# Pseudomonas aeruginosa mtlZ (Fructokinase)

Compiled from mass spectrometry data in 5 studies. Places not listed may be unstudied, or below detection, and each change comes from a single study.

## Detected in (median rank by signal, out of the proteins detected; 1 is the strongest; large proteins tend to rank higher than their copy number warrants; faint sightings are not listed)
- cultured cells (Pseudomonas aeruginosa with Pseudomonas phage phiKZ): #1700 of 3000 (2 studies, 1500 to 1800)
- cultured cells: #2200 of 3800 (3 studies, 1400 to 2600)

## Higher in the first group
- Pseudomonas aeruginosa UCBPP-PA14 cells in MOPS minimal medium | nutrient-replete growth vs 48 h nitrogen starvation | 1.9x (n=4)